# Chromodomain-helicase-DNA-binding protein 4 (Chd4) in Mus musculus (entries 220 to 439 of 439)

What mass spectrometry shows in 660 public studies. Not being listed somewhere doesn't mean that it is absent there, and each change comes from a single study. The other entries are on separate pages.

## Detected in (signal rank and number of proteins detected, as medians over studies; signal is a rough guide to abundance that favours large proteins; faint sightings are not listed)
  splenic red pulp macrophages; rank 1900 of 6400 (1 study)
  pelvis; rank 1800 of 6100 (1 study)
  colon enterocytes; rank 910 of 1500 (1 study)
  small intestine; rank 1800 of 6000 (2 studies, 1400 to 2200)
  hippocampal CA pyramidal cell layer; rank 1400 of 3800 (1 study)
  Paneth cells (Mus musculus with Salmonella enterica); rank 1600 of 4600 (1 study)
  cultured microglia; rank 2000 of 7000 (1 study)
  type II pneumocytes; rank 970 of 1600 (1 study)
  kidney; rank 1800 of 5500 (20 studies, middle half 1400 to 2300)
  calvaria; rank 1600 of 4600 (1 study)
  pulmonary artery smooth muscle cells; rank 1100 of 2200 (1 study)
  Hoxb8-derived macrophages; rank 1700 of 5100 (2 studies, 1700 to 1800)
  stomach; rank 2100 of 7700 (3 studies, 1400 to 2200)
  femur; rank 1900 of 6200 (1 study)
  pancreatic islets; rank 1900 of 5900 (5 studies, 1300 to 3400)
  primary neurons; rank 2400 of 9200 (1 study)
  olfactory bulb; rank 1800 of 5200 (2 studies, 1300 to 2300)
  subcutaneous adipose tissue; rank 2300 of 8700 (1 study)
  visceral adipose tissue; rank 2300 of 8700 (1 study)
  calvarial osteoblasts; rank 1800 of 4800 (1 study)
  small intestine epithelium; rank 1700 of 4200 (2 studies, 1400 to 2000)
  large intestine; rank 2200 of 7300 (1 study)
  brain; rank 2000 of 5800 (34 studies, middle half 1500 to 3100)
  cardiomyocytes; rank 2000 of 5800 (2 studies, 1300 to 2700)
  epididymal white adipose tissue; rank 2000 of 5500 (4 studies, 1200 to 3000)
  MII oocytes; rank 1900 of 5200 (2 studies, 1800 to 2000)
  brain endothelial cells; rank 1800 of 4300 (5 studies, 690 to 2900)
  bone marrow-derived dendritic cells; rank 1400 of 2900 (2 studies, 1200 to 1700)
  circle of Willis; rank 1700 of 4000 (1 study)
  liver; rank 2000 of 5200 (71 studies, middle half 1300 to 2500)
  right atrium; rank 2000 of 5500 (2 studies, 1800 to 2200)
  peritoneal macrophages; rank 2300 of 6800 (1 study)
  C2C12 myotubes; rank 2000 of 5400 (2 studies, 1600 to 2500)
  prefrontal cortex; rank 2100 of 5600 (4 studies, 1800 to 2300)
  left atrium; rank 2000 of 5300 (2 studies, 1800 to 2300)
  kidney (Mus musculus with Mouse kidney parvovirus); rank 1300 of 2100 (1 study)
  late 1-cell embryo; rank 2100 of 5200 (2 studies, 2000 to 2200)
  cortico-hippocampal neurons; rank 1800 of 3800 (1 study)
  hippocampal neurons; rank 2500 of 7300 (2 studies, 1300 to 3700)
  striatum; rank 2200 of 5700 (7 studies, 900 to 3400)
  cerebral cortex; rank 2200 of 5600 (12 studies, middle half 1600 to 2700)
  TtT/GF cells; rank 1300 of 2000 (1 study)
  kidney tubules; rank 2300 of 6100 (2 studies, 1700 to 2900)
  dentate gyrus; rank 1800 of 3800 (2 studies, 1700 to 1900)
  hippocampus; rank 2100 of 4900 (22 studies, middle half 1600 to 2400)
  astrocytes; rank 2500 of 6800 (2 studies, 2000 to 3000)
  skeletal muscle; rank 2300 of 5600 (4 studies, 1000 to 2800)
  adipose tissue; rank 2500 of 6500 (1 study)
  lymph node fibroblastic reticular cells; rank 1600 of 2800 (1 study)
  liver-recruited macrophages; rank 2100 of 4600 (1 study)
  cultured hippocampal neurons; rank 2100 of 4400 (1 study)
  bone marrow-derived dendritic cells (Mus musculus with Murine coronavirus); rank 1600 of 2600 (1 study)
  aortic root; rank 1600 of 2400 (1 study)
  gonadal white adipocytes; rank 2900 of 7600 (1 study)
  full-grown oocytes; rank 2000 of 3800 (2 studies, 1700 to 2400)
  pancreas; rank 2800 of 7000 (3 studies, 370 to 3200)
  right ventricle; rank 2300 of 4900 (3 studies, 2200 to 3300)
  gonadal adipose tissue; rank 2700 of 6400 (1 study)
  sciatic nerve; rank 2800 of 6700 (4 studies, 1000 to 3900)
  subcutaneous white adipose tissue; rank 2700 of 6100 (3 studies, 1700 to 3000)
  spleen T cells; rank 2000 of 3300 (1 study)
  primary hepatocytes; rank 2400 of 4900 (2 studies, 2300 to 2500)
  tibialis anterior muscle; rank 1900 of 3000 (1 study)
  brown adipose tissue; rank 2400 of 4700 (7 studies, 1100 to 2800)
  aorta; rank 2400 of 4400 (3 studies, 960 to 2600)
  cortex; rank 2300 of 4200 (1 study)
  muscle; rank 2200 of 3500 (2 studies, 2000 to 2400)
  hypothalamus; rank 3000 of 6300 (5 studies, 1800 to 4200)
  soleus muscle; rank 2700 of 5100 (2 studies, 2500 to 2800)
  nucleus accumbens; rank 2800 of 5400 (1 study)
  sperm; rank 2600 of 4700 (2 studies, 2500 to 2800)
  GT1-7 cells; rank 2300 of 3700 (1 study)
  mixed forebrain culture; rank 2300 of 3300 (1 study)
  quadriceps muscle; rank 2700 of 4700 (2 studies, 2000 to 3400)
  brainstem; rank 2800 of 5000 (2 studies, 2200 to 3500)
  left ventricle; rank 2800 of 4900 (4 studies, 2000 to 3300)
  spinal cord; rank 3000 of 5300 (2 studies, 2100 to 3900)
  late 2-cell embryo; rank 3200 of 5200 (2 studies, 3000 to 3400)

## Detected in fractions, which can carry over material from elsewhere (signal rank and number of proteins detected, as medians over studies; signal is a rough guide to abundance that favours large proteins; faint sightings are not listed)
  embryonic fibroblasts, chromatin gradient fraction 2; rank 2 of 1900 (1 study)
  embryonic fibroblasts, chromatin gradient fraction 3; rank 3 of 990 (1 study)
  embryonic stem cells, mitotic chromosomes; rank 18 of 3100 (1 study)
  embryonic fibroblasts, chromatin gradient fraction 4; rank 18 of 1900 (1 study)
  early differentiated embryonic stem cells, chromatin; rank 51 of 4200 (1 study)
  embryonic stem cells, nuclear extract; rank 46 of 3200 (2 studies, 27 to 66)
  forebrain excitatory neurons, nucleus; rank 46 of 2100 (1 study)
  epiblast stem cells, chromatin; rank 65 of 4000 (1 study)
  brain, pericentric heterochromatin; rank 64 of 2800 (1 study)
  embryonic stem cells, nucleus; rank 140 of 4200 (3 studies, 39 to 230)
  liver, pericentric heterochromatin; rank 97 of 2100 (1 study)
  embryonic stem cells, chromatin; rank 140 of 3400 (6 studies, 44 to 270)
  pancreas, soluble fraction; rank 180 of 4000 (1 study)
  pluripotent stem cells, chromatin; rank 220 of 5600 (1 study)
  retina outer nuclear layer, outer nuclear layer; rank 200 of 3200 (1 study)
  C2C12 cells, nucleus; rank 290 of 5800 (1 study)
  brain, nucleus; rank 340 of 3100 (1 study)
  liver, nucleus; rank 330 of 2800 (1 study)
  induced regulatory T cells, cell surface; rank 330 of 2400 (1 study)
  pachytene/diplotene/diakinesis spermatocytes, chromatin; rank 400 of 2000 (1 study)
  SCLC cells, extracellular vesicles; rank 440 of 2300 (1 study)
  bone marrow-derived dendritic cells, phagosomes; rank 450 of 2300 (1 study)
  neocortex, 80S ribosomes; rank 460 of 2200 (1 study)
  bone marrow neutrophils, neutrophil extracellular traps; rank 660 of 4600 (1 study)
  iKras PDAC cells, RNA-bound proteins (OOPS interface); rank 460 of 2200 (1 study)
  leptotene/zygotene spermatocytes, chromatin; rank 430 of 1700 (1 study)
  bone marrow, membranes; rank 990 of 8500 (1 study)
  liver, post-nuclear supernatant; rank 670 of 3800 (1 study)
  RAW264.7 cells, phagosomes; rank 610 of 2800 (1 study)
  MH-S cells, extracellular vesicles; rank 790 of 4300 (1 study)
  brown adipose tissue, mitochondria; rank 800 of 4300 (1 study)
  iKras PDAC cells, OOPS organic phase; rank 700 of 2600 (1 study)
  embryonic stem cells, cytosol; rank 800 of 3300 (1 study)
  bone marrow neutrophils, neutrophil extracellular traps (Mus musculus with SFTS virus); rank 910 of 4200 (1 study)
  8661 pancreatic cancer cells, culture medium; rank 770 of 2600 (1 study)
  gonadal white adipocytes, culture medium; rank 1300 of 6900 (1 study)
  brain endothelial cells, extracellular vesicles; rank 1100 of 4900 (1 study)
  T-cell blasts, exosomes; rank 880 of 3100 (1 study)
  T-cell blasts, T-cell immunological synaptosomes; rank 990 of 3300 (1 study)
  stem cells, chromatin; rank 1100 of 4300 (1 study)
  bone marrow, cytoplasm; rank 1500 of 7300 (1 study)
  liver, nuclear extract; rank 1400 of 6500 (1 study)
  cerebral cortex, synaptoneurosomes; rank 1600 of 8600 (1 study)
  lung, nuclear extract; rank 1700 of 7400 (1 study)
  heart left ventricle, soluble fraction; rank 1600 of 5500 (1 study)
  brain microvessels, microvascular fragments; rank 2600 of 9100 (1 study)

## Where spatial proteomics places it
  nucleus; RAW264.7 cells

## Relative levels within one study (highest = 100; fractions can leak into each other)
  MII oocytes 100, late 1-cell embryo 85, late 2-cell embryo 39
  blastocyst 100, morula 48, 8-cell embryo 46, MII oocytes 43, down to 4-cell embryo 16
  brain pericentric heterochromatin 100, liver pericentric heterochromatin 65, brain nucleus 22, liver nucleus 16
  microglia 100, BV-2 cells 24, cultured microglia 23
  cerebellum 100, hippocampus 54, cerebral cortex 41
  bone marrow 100, small intestine 95, spleen 84, lung 68, down to skeletal muscle 35
  paw skin 100, dorsal root ganglion 62, sciatic nerve 43, dorsal spinal cord 34
  fractions of neural stem cells: nucleus 100, whole 12, cytosol 5
  fractions of 4T1 cells: small extracellular vesicles 100, large extracellular vesicles 59, 2800 g pellet 52, blebbisomes 37, down to motile vesicles 9

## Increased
  8-cell embryo vs 4-cell embryo [mouse oocytes and preimplantation embryos]: 2.7x (n=3)
  trametinib plus nintedanib (7 days) vs untreated [secreted proteins in concentrated culture supernatant of mouse 9091 pancreatic cancer cells]: 3.1x (n=3)
  blastocyst vs full-grown oocyte [blastocysts from C57BL/6J female x PWK/PhJ male mice, cultured in vitro from 8-cell embryos vs full-grown oocytes of C57BL/6J female mice]: 7.9x (n=2)
  CpG ODN 1668 vs vehicle control [CD8+ T cells from mouse spleen expanded ex vivo]: 1.7x (n=5)
  8 weeks high-fat diet vs 8 weeks regular chow [epididymal visceral white adipose tissue of mice]: 9.4x (n=5)
  4 weeks high-fat diet then 4 weeks chow vs 8 weeks regular chow [epididymal visceral white adipose tissue of mice]: 6.8x (n=5)
  unilateral ureteral obstruction vs sham operation [kidney of adult mice]: 18x (n=5)
  4F mini-oocytes (day 21) vs in vivo fully grown oocytes [oocyte-like cells (mini-oocytes) induced in culture from mouse embryonic stem cells vs fully grown oocytes collected from ovaries of mice]: 3.9x (n=3)
  8F mini-oocytes (day 21) vs in vivo fully grown oocytes [oocyte-like cells (mini-oocytes) induced in culture from mouse embryonic stem cells vs fully grown oocytes collected from ovaries of mice]: 2.6x (n=3)
  24 h 2D culture of primary hepatocytes vs whole liver [primary hepatocytes isolated from liver of adult male C57BL/6NTac mice and 2D-cultured vs liver of adult male C57BL/6NTac mice]: 2.9x (n=8)
  Pkp2 conditional knockout vs control [right ventricle of mice]: 1.3x (n=5)
  spared nerve injury vs sham surgery, 14 days after [sciatic nerve of 4-week-old male mice]: 1.6x (n=6)

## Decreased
  Compound 27 Elovl1 inhibitor (7 days) vs vehicle [membrane fraction of bone marrow cells from INR leukemic mice co-cultured with bone marrow endothelial cells]: 2.1x (n=3)
  4 weeks vs 1 week of age [brain of C57BL/6J mice]: 1.8x (n=9)
  cycloheximide (12 h) vs untreated (12 h) [cultured early preimplantation embryos of mice]: 2.9x (n=2)
  high-fat diet-induced obesity vs chow-fed control [inguinal white adipose tissue of adult male C57BL/6J mice]: 2.3x (n=5)
  differentiated enterocyte-like state (Wnt inhibition with IWP-2) vs crypt-like state (Wnt stimulation with CHIR99021) [mini-gut organoids grown from mouse Lgr5+ intestinal stem cells in Matrigel]: 1.6x (n=3)
  differentiated (Wnt inhibition, IWP-2) vs crypt-like (Wnt stimulation, CHIR99021) [mini-gut organoids grown in Matrigel from mouse Lgr5+ intestinal stem cells]: 1.6x (n=3)
  4 weeks vs 1 week of age [kidney of C57BL/6J mice]: 2x (n=10)
  late 2-cell embryos vs late 1-cell embryos [late 2-cell embryos of B6D2F1 mice vs late 1-cell embryos of B6D2F1 mice]: 2.2x (n=2)
  late 2-cell embryo vs late 1-cell embryo [mouse oocytes and preimplantation embryos]: 2.3x (n=3)
  IL-4 vs untreated [cultured primary mouse mast cells]: 1.6x (n=4)
  IgE and IL-4 vs untreated [cultured primary mouse mast cells]: 1.9x (n=4)
  IL-4 and IL-33 vs untreated [cultured primary mouse mast cells]: 1.6x (n=4)
  IgE, IL-4 and IL-33 vs untreated [cultured primary mouse mast cells]: 1.6x (n=4)
  Cln3Δex7/8 homozygous vs control, at 12 months of age [acutely isolated (CD11b MACS) microglia from mice]: 1.5x (n=4)
  valinomycin vs vehicle [mouse NIH-3T3 fibroblasts]: 3.1x (n=3)
  valinomycin with oleic acid vs valinomycin alone [mouse NIH-3T3 fibroblasts]: 1.8x (n=3)
  postnatal day 15 vs day 10 [oocytes isolated from mouse ovaries]: 1.7x (n=6)
  postnatal day 21 vs day 15 [oocytes isolated from mouse ovaries]: 1.9x (n=6)

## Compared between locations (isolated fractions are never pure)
  MoVes vs small EVs [extracellular vesicles from mouse 4T1 breast cancer cells]: 9.8x lower (n=3)
  MoVes vs large EVs [extracellular vesicles from mouse 4T1 breast cancer cells]: 7.6x lower (n=3)
  pericentric heterochromatin vs whole nuclei, brain [Mus musculus brain]: 5.3x higher (n=3)
  brain capillary fraction vs whole brain lysate [Mus musculus]: 2.6x higher (n=4)
  isolated brain endothelial cells vs full brain tissue [Mus musculus]: 2.1x higher (n=4)
  cerebellum vs frontal cortex [Mus musculus]: 1.8x higher (n=8)
  dentate gyrus granule cells vs CA pyramidal cells [Mus musculus]: 3.5x higher (n=2)
  dorsal spinal cord vs dorsal root ganglia [Mus musculus]: 1.8x lower (n=6)
  nuclear extract vs cytosolic fraction [fractions of E14 mouse embryonic stem cells]: 15x higher (n=2)
  kidney vs brain [Mus musculus]: 1.5x higher (n=2)
  kidney vs liver, ZT4 [Mus musculus nuclear extract]: 1.9x lower (n=3)
  liver vs brain [Mus musculus]: 1.3x higher (n=2)
  pericentric heterochromatin vs whole nuclei, liver [Mus musculus liver]: 4.9x higher (n=3)
  nucleus vs whole cell input [mouse neural stem cells]: 8.1x higher (n=4)
  nucleus vs cytosol [mouse neural stem cells]: 19x higher (n=4)
  outer nuclear layer vs photoreceptor segments, in control mice [Mus musculus]: 17x higher (n=6)
  TIS vs parental cell lysate [Mus musculus T-cell blasts]: 3.1x lower (n=3)
  exosomes vs parental cell lysate [Mus musculus T-cell blasts]: 2.1x lower (n=3)
  TIS vs parental cell lysate [Mus musculus T-cell blasts]: 8.9x lower (n=3)
  exosomes vs parental cell lysate [Mus musculus T-cell blasts]: 2.2x lower (n=3)

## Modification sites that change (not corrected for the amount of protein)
  S1202 phosphorylation (Q6PDQ2): etoposide (0.5 µM, 4 h) vs untreated [mouse embryonic stem cells grown in SILAC medium]: 3.6x higher (n=2)
  S1301 phosphorylation (Q6PDQ2): HBSS starvation (1 h) vs fed DMEM, in ULK1-re-expressing cells [ULK1/ULK2 double knockout mouse embryonic fibroblasts]: 1.9x higher (n=5)
  S1301 phosphorylation (Q6PDQ2): pilocarpine-induced status epilepticus vs mock treatment, both 4 h after, diazepam given to both [hippocampus of adult male C57BL/6N mice]: 1.8x higher (n=4)
  S1308 phosphorylation (Q14839): 4OHT induction of cRAF-ErT2 (2 h) vs non-induced, both with DMSO [Erk1-knockout, Erk2-null mouse embryonic stem cells expressing analogue-sensitive Erk2 Q103A and inducible cRAF-ErT2]: 1.7x lower (n=3)
  S1342 phosphorylation (Q6PDQ2): 32 °C vs 37 °C, both in 350 mOsm/l medium [quiescent primary lung fibroblasts from mice, grown to confluence in culture]: 2.3x lower (n=2)
  S1524 phosphorylation (Q6PDQ2): dexamethasone vs untreated, both insulin-stimulated [mouse 3T3-L1 adipocytes differentiated in culture]: 1.8x lower (n=4)
  S1524 phosphorylation (Q6PDQ2): dexamethasone vs untreated, both unstimulated [mouse 3T3-L1 adipocytes differentiated in culture]: 2.2x lower (n=4)
  S1524 phosphorylation (Q6PDQ2): EPO vs untreated, wild-type JAK2 [mouse Ba/F3 pro-B cells expressing JAK2]: 1.7x lower (n=4)
  S1524 phosphorylation (Q6PDQ2): HBSS starvation (1 h) vs fed DMEM, in ULK1-re-expressing cells [ULK1/ULK2 double knockout mouse embryonic fibroblasts]: 2.8x higher (n=5)
  S1524 phosphorylation (Q6PDQ2): 1 h of epiblast-like cell induction vs untreated [mouse embryonic stem cells (E14TG2a) differentiated towards epiblast-like cells]: 3.8x higher (n=4)
  S1524 phosphorylation (Q6PDQ2): 6 h of epiblast-like cell induction vs untreated [mouse embryonic stem cells (E14TG2a) differentiated towards epiblast-like cells]: 7.2x higher (n=4)
  S1524 phosphorylation (Q6PDQ2): 24 h of epiblast-like cell induction vs untreated [mouse embryonic stem cells (E14TG2a) differentiated towards epiblast-like cells]: 4.6x higher (n=4)
  S1524 phosphorylation (Q6PDQ2): 72 h of epiblast-like cell induction vs untreated [mouse embryonic stem cells (E14TG2a) differentiated towards epiblast-like cells]: 22x higher (n=4)
  S1524 phosphorylation (Q6PDQ2): pilocarpine-induced status epilepticus vs mock treatment, both 4 h after, diazepam given to both [hippocampus of adult male C57BL/6N mice]: 1.5x lower (n=4)
  S1524 phosphorylation (Q6PDQ2): Fgfr2 lacking exon 18 vs full-length Fgfr2 [mouse NMuMG mammary epithelial cells stably expressing the indicated construct]: 1.5x lower (n=4)
  S1528 phosphorylation (Q6PDQ2): dexamethasone vs untreated, both insulin-stimulated [mouse 3T3-L1 adipocytes differentiated in culture]: 1.8x lower (n=4)
  S1528 phosphorylation (Q6PDQ2): dexamethasone vs untreated, both unstimulated [mouse 3T3-L1 adipocytes differentiated in culture]: 2.1x lower (n=4)
  S1528 phosphorylation (Q6PDQ2): HBSS starvation (1 h) vs fed DMEM, in ULK1-re-expressing cells [ULK1/ULK2 double knockout mouse embryonic fibroblasts]: 1.7x lower (n=5)
  S1537 phosphorylation (Q6PDQ2): dexamethasone vs untreated, both unstimulated [mouse 3T3-L1 adipocytes differentiated in culture]: 6.3x lower (n=4)
  S1563 phosphorylation (Q6PDQ2): dexamethasone vs untreated, both unstimulated [mouse 3T3-L1 adipocytes differentiated in culture]: 4.5x lower (n=4)
  S1563 phosphorylation (Q6PDQ2): 72 h of epiblast-like cell induction vs untreated [mouse embryonic stem cells (E14TG2a) differentiated towards epiblast-like cells]: 4.6x higher (n=4)
  S421 phosphorylation (Q6PDQ2): dexamethasone vs untreated, both unstimulated [mouse 3T3-L1 adipocytes differentiated in culture]: 1.7x lower (n=4)
  S508 phosphorylation (Q6PDQ2): Ybx1 shRNA knockdown vs non-targeting shRNA [mouse Ba/F3 pro-B cells expressing JAK2 V617F]: 1.8x lower (n=4)
  S511 phosphorylation (UID89085): 1 Gy X-rays vs unirradiated, 0.5 h after irradiation, in Xrcc5 (Ku80) knockout cells [Xrcc5 (Ku80) knockout mouse IB10 embryonic stem cells]: 25x lower (n=4)
  S78 phosphorylation (Q6PDQ2): day 3 vs day 1 after plating, Erk1 R84H [mouse NIH3T3 cell clones stably expressing human Erk1]: 4.4x higher (n=3)
  S78 phosphorylation (Q6PDQ2): BVD-523 vs no inhibitor, wild-type Erk1, day 3 [mouse NIH3T3 cell clones stably expressing human Erk1]: 3.6x higher (n=3)
  S96 phosphorylation (Q6PDQ2): 32 °C vs 37 °C, both in 350 mOsm/l medium [quiescent primary lung fibroblasts from mice, grown to confluence in culture]: 1.6x higher (n=2)
  S98 phosphorylation (Q6PDQ2): MEK inhibitor vs DMSO [mouse Ba/F3 pro-B cells expressing JAK2 V617F]: 2.1x lower (n=4)
  S98 phosphorylation (Q6PDQ2): 32 °C vs 37 °C, both in 350 mOsm/l medium [quiescent primary lung fibroblasts from mice, grown to confluence in culture]: 1.6x higher (n=2)
  T1533 phosphorylation (Q6PDQ2): JAK2 V617F vs wild-type JAK2, both untreated [mouse Ba/F3 pro-B cells expressing JAK2]: 3.3x lower (n=4)
  T1533 phosphorylation (Q6PDQ2): HBSS starvation (1 h) vs fed DMEM, in ULK1-re-expressing cells [ULK1/ULK2 double knockout mouse embryonic fibroblasts]: 2.4x lower (n=5)
  T1538 phosphorylation (Q6PDQ2): dexamethasone vs untreated, both insulin-stimulated [mouse 3T3-L1 adipocytes differentiated in culture]: 2.7x lower (n=4)
  T1542 phosphorylation (Q6PDQ2): quizartinib (24 h) vs untreated [mouse Ba/F3 cells expressing FLT3-ITD with the insertion in the juxtamembrane domain]: 2.5x higher (n=4)
  T1542 phosphorylation (Q6PDQ2): 72 h of epiblast-like cell induction vs untreated [mouse embryonic stem cells (E14TG2a) differentiated towards epiblast-like cells]: quantified only in 72 h (n=4)
  T1546 phosphorylation (Q6PDQ2): EPO vs untreated, wild-type JAK2 [mouse Ba/F3 pro-B cells expressing JAK2]: 1.9x lower (n=4)
  T1546 phosphorylation (Q6PDQ2): ruxolitinib and EPO vs EPO alone, wild-type JAK2 [mouse Ba/F3 pro-B cells expressing JAK2]: 1.9x higher (n=4)